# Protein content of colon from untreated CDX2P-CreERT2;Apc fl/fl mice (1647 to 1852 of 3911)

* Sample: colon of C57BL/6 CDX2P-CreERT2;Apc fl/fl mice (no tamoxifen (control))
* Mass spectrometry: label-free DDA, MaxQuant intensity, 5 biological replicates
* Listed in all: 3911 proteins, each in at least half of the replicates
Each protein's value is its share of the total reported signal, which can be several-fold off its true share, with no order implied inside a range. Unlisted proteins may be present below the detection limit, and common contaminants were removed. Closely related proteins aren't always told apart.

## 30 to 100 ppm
Gene	Name
Abcf1	ATP-binding cassette sub-family F member 1
Abcf2	ATP-binding cassette sub-family F member 2
Abhd6	Monoacylglycerol lipase ABHD6
Acad11	Acyl-CoA dehydrogenase family member 11
Acot11	Acyl-coenzyme A thioesterase 11
Acot9/Acot10	Acyl-coenzyme A thioesterase 9, mitochondrial
Acp6	Lysophosphatidic acid phosphatase type 6
Acsl3	Fatty acid CoA ligase Acsl3
Acsl5	Long-chain-fatty-acid--CoA ligase 5
Actl6a	Actin-like protein 6A
Acy1	Aminoacylase-1
Afdn	Afadin
Ahrr	Aryl hydrocarbon receptor repressor
Apoa4	Apolipoprotein A-IV
Apoo	MICOS complex subunit Mic26
Arpin	Arpin
Atp12a	Potassium-transporting ATPase alpha chain 2
Bin1	Myc box-dependent-interacting protein 1
Btf3l4	Transcription factor BTF3 homolog 4
Bzw2	eIF5-mimic protein 1
Camk1d	Calcium/calmodulin-dependent protein kinase type 1D
Cant1	Soluble calcium-activated nucleotidase 1
Cap2	Adenylyl cyclase-associated protein 2
Cars1	Cysteine--tRNA ligase, cytoplasmic
Cd36	Platelet glycoprotein 4
Cd81	CD81 antigen
Cdipt	CDP-diacylglycerol--inositol 3-phosphatidyltransferase
Clic5	Chloride intracellular channel protein 5
Clta	Clathrin light chain A
Cltb	Clathrin light chain B
Col12a1	Collagen alpha-1(XII) chain
Copz1	Coatomer subunit zeta-1
Cox5a	Cytochrome c oxidase subunit 5A, mitochondrial
Cryz	Quinone oxidoreductase
Csrp2	Cysteine and glycine-rich protein 2
Cygb	Cytoglobin
Cyp2s1	Cytochrome P450 2S1
Cyp3a13	Cytochrome P450 3A13
Cyp51a1	Lanosterol 14-alpha demethylase
Dap3	Small ribosomal subunit protein mS29
Dhcr7	7-dehydrocholesterol reductase
Dhrs1	Dehydrogenase/reductase SDR family member 1
Dhrs7	Dehydrogenase/reductase SDR family member 7
Dkc1	H/ACA ribonucleoprotein complex subunit DKC1
Dpep1	Dipeptidase 1
Dpm1	Dolichol-phosphate mannosyltransferase subunit 1
Drg2	Developmentally-regulated GTP-binding protein 2
Ecpas	Proteasome adapter and scaffold protein ECM29
Eif1ax	Eukaryotic translation initiation factor 1A, X-chromosomal
Eml4	Echinoderm microtubule-associated protein-like 4
Ermp1	Endoplasmic reticulum metallopeptidase 1
F11r	Junctional adhesion molecule A
Fam3b	Protein FAM3B
Fam98b	Protein FAM98B
Fgb	Fibrinogen beta chain
Fmo5	Flavin-containing monooxygenase 5
Galm	Galactose mutarotase
Gbp3	Guanylate-binding protein 3
Gclm	Glutamate--cysteine ligase regulatory subunit
Gcnt3	Beta-1,3-galactosyl-O-glycosyl-glycoprotein beta-1,6-N-acetylglucosaminyltransferase 3
Gls	Glutaminase kidney isoform, mitochondrial
Gmppa	Mannose-1-phosphate guanylyltransferase regulatory subunit alpha
Gna13	Guanine nucleotide-binding protein subunit alpha-13
Guk1	Guanylate kinase
Hacd3	Very-long-chain (3R)-3-hydroxyacyl-CoA dehydratase 3
Hagh	Hydroxyacylglutathione hydrolase, mitochondrial
Hcfc1	Host cell factor 1
Hnrnpul1	Heterogeneous nuclear ribonucleoprotein U-like protein 1
Ifi211	Interferon-activable protein 211
Ifi35	Interferon-induced 35 kDa protein homolog
Ifit1	Antiviral innate immune response effector IFIT1
Ilf3	Interleukin enhancer-binding factor 3
Itga3	Integrin alpha-3
Itgav	Integrin alpha-V
Larp1	La-related protein 1
Lrp1	Prolow-density lipoprotein receptor-related protein 1
Lrrc47	Leucine-rich repeat-containing protein 47
Lyn	Tyrosine-protein kinase Lyn
Lypla2	Acyl-protein thioesterase 2
Map2k2	Dual specificity mitogen-activated protein kinase kinase 2
Mapk14	Mitogen-activated protein kinase 14
Mcm4	DNA replication licensing factor MCM4
Me1	NADP-dependent malic enzyme
Memo1	Protein MEMO1
Mgll	Monoglyceride lipase
Mpc1	Mitochondrial pyruvate carrier 1
Mpz	Myelin protein P0
Mrps27	Small ribosomal subunit protein mS27
Ncbp1	Nuclear cap-binding protein subunit 1
Ncstn	Nicastrin
Ndufb6	NADH dehydrogenase [ubiquinone] 1 beta subcomplex subunit 6
Ndufb7	NADH dehydrogenase [ubiquinone] 1 beta subcomplex subunit 7
Nedd8	Ubiquitin-like protein NEDD8
Nhlrc2	NHL repeat-containing protein 2
Nln	Neurolysin, mitochondrial
Nmi	N-myc-interactor
Nosip	Nitric oxide synthase-interacting protein
Nucb2	Nucleobindin-2
Nup155	Nuclear pore complex protein Nup155
Nup93	Nuclear pore complex protein Nup93
Osbp	Oxysterol-binding protein 1
Parp3	Protein mono-ADP-ribosyltransferase PARP3
Pcbd1	Pterin-4-alpha-carbinolamine dehydratase
Pcyox1	Prenylcysteine oxidase 1
Pdcd4	Programmed cell death protein 4
Pdlim4	PDZ and LIM domain protein 4
Phf5a	PHD finger-like domain-containing protein 5A
Pin1	Peptidyl-prolyl cis-trans isomerase NIMA-interacting 1
Plin1	Perilipin-1
Plrg1	Pleiotropic regulator 1
Ppt1	Palmitoyl-protein thioesterase 1
Prps1	Ribose-phosphate pyrophosphokinase 1
Psip1	PC4 and SFRS1-interacting protein
Psme3	Proteasome activator complex subunit 3
Ranbp3	Ran-binding protein 3
Rbbp9	Serine hydrolase RBBP9
Rbm25	RNA-binding protein 25
Rbm8a	RNA-binding protein 8A
Rcn2	Reticulocalbin-2
Reep5	Receptor expression-enhancing protein 5
Rexo2	Oligoribonuclease, mitochondrial
Rhog	Rho-related GTP-binding protein RhoG
Rprd1b	Regulation of nuclear pre-mRNA domain-containing protein 1B
Sap18	Histone deacetylase complex subunit SAP18
Sec11a	Signal peptidase complex catalytic subunit SEC11A
Sec11c	Signal peptidase complex catalytic subunit SEC11C
Sec13	Protein SEC13 homolog
Sec23ip	SEC23-interacting protein
Septin5	Septin-5
Septin8	Septin-8
Sh3glb1	Endophilin-B1
Sil1	Nucleotide exchange factor SIL1
Slc27a4	Long-chain fatty acid transport protein 4
Slc44a1	Choline transporter-like protein 1
Slc4a4	Electrogenic sodium bicarbonate cotransporter 1
Slc67a1	Solute carrier family 22 member 18
Slirp	SRA stem-loop-interacting RNA-binding protein, mitochondrial
Smu1	WD40 repeat-containing protein SMU1
Snrpa	U1 small nuclear ribonucleoprotein A
Snrpb2	U2 small nuclear ribonucleoprotein B''
Sntb2	Beta-2-syntrophin
Snu13	NHP2-like protein 1
Snx9	Sorting nexin-9
Srrm1	Serine/arginine repetitive matrix protein 1
Ssrp1	FACT complex subunit SSRP1
Stard10	START domain-containing protein 10
Stk24/Stk26	Serine/threonine-protein kinase 24
Stoml2	Stomatin-like protein 2, mitochondrial
Stx12	Syntaxin-12
Sumo1	Small ubiquitin-related modifier 1
Surf6	Surfeit locus protein 6
Swap70	Switch-associated protein 70
Tcof1	Treacle protein
Tjp1	Tight junction protein 1
Tmed3	Transmembrane emp24 domain-containing protein 3
Tmed4	Transmembrane emp24 domain-containing protein 4
Tmem109	Voltage-gated monoatomic cation channel TMEM109
Tmx1	Thioredoxin-related transmembrane protein 1
Uba2	SUMO-activating enzyme subunit 2
Ube2i	SUMO-conjugating enzyme UBC9
Ube2k	Ubiquitin-conjugating enzyme E2 K
Ubr4	E3 ubiquitin-protein ligase UBR4
Ubtf	Nucleolar transcription factor 1
Uqcrh	Cytochrome b-c1 complex subunit 6, mitochondrial
Vps26a	Vacuolar protein sorting-associated protein 26A
Xrn2	5'-3' exoribonuclease 2
Znf207	BUB3-interacting and GLEBS motif-containing protein ZNF207

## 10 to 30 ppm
Gene	Protein
Actr1b	Beta-centractin
Adrm1	Proteasomal ubiquitin receptor ADRM1
Ago2	Protein argonaute-2
Arpc1a	Actin-related protein 2/3 complex subunit 1A
B4galt1	Beta-1,4-galactosyltransferase 1
Casp6	Caspase-6
Cd47	Leukocyte surface antigen CD47
Cdc5l	Cell division cycle 5-like protein
Cisd2	CDGSH iron-sulfur domain-containing protein 2
Clpp	ATP-dependent Clp protease proteolytic subunit, mitochondrial
Csnk2b	Casein kinase II subunit beta
Ctbp2	C-terminal-binding protein 2
Cyp4f14/Cyp4f3	Leukotriene-B4 omega-hydroxylase 3
Fbln1	Fibulin-1
Galnt12	Polypeptide N-acetylgalactosaminyltransferase 12
Gnao1	Guanine nucleotide-binding protein G(o) subunit alpha
Gpx4	Phospholipid hydroperoxide glutathione peroxidase GPX4
Lims2	LIM and senescent cell antigen-like-containing domain protein 2
Mesd	LRP chaperone MESD
Mocs3	Adenylyltransferase and sulfurtransferase MOCS3
Naip1	Baculoviral IAP repeat-containing protein 1a
Ndufb5	NADH dehydrogenase [ubiquinone] 1 beta subcomplex subunit 5, mitochondrial
Npepl1	Probable aminopeptidase NPEPL1
Prkaa1	5'-AMP-activated protein kinase catalytic subunit alpha-1
Pycr2	Pyrroline-5-carboxylate reductase 2
Rab5b	Ras-related protein Rab-5B
Rer1	Protein RER1
Retnlb	Resistin-like beta
Rpa1	Replication protein A 70 kDa DNA-binding subunit
Sdf4	45 kDa calcium-binding protein
Sgta	Small glutamine-rich tetratricopeptide repeat-containing protein alpha
Srrm2	Serine/arginine repetitive matrix protein 2
Top2a	DNA topoisomerase 2-alpha
Ttc39b	Tetratricopeptide repeat protein 39B
Txn2	Thioredoxin, mitochondrial
Usp4	Ubiquitin carboxyl-terminal hydrolase 4
Vamp3/Vamp2	Vesicle-associated membrane protein 3
Wasf2	Actin-binding protein WASF2
Zc3h15	Zinc finger CCCH domain-containing protein 15